Title: Rattus norvegicus Ppp1r3d, Protein phosphatase 1 regulatory subunit [D3ZZ26]

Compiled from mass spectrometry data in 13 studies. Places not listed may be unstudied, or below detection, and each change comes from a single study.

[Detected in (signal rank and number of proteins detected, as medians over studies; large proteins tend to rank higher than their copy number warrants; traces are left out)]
  atrial cardiomyocytes — no. 270 of 4400 (1 study)
  primitive heart tube — no. 1500 of 7100 (1 study)
  right atrium — no. 1400 of 5700 (1 study)
  left atrium — no. 1600 of 5600 (1 study)
  right ventricle — no. 1600 of 5300 (1 study)
  cardiomyocytes — no. 1800 of 5500 (1 study)
  left ventricle — no. 1900 of 5400 (1 study)
  heart — no. 2300 of 4600 (5 studies, 1800 to 3600)
  INS-1E cells — no. 3800 of 10000 (1 study)
  heart left ventricle — no. 2300 of 3300 (2 studies, 1900 to 2600)

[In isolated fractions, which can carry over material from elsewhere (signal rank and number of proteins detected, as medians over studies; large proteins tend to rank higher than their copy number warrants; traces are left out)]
  INS-1E cells, cytoplasm — no. 1600 of 6800 (1 study)

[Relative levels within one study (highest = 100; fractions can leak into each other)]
  fractions of INS-1E cells: cytoplasm 100, whole 31, nucleus 3, membranes 2

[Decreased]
  Tbx18 transduction vs GFP transduction [neonatal rat ventricular myocytes in culture]: 1.5x (n=5)

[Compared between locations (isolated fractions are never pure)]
  cytoplasm vs total lysate [Rattus norvegicus INS-1E cells]: 2.6x higher (n=3)
  membrane fraction vs total lysate [Rattus norvegicus INS-1E cells]: 18x lower (n=3)
  nucleus vs total lysate [Rattus norvegicus INS-1E cells]: 10x lower (n=3)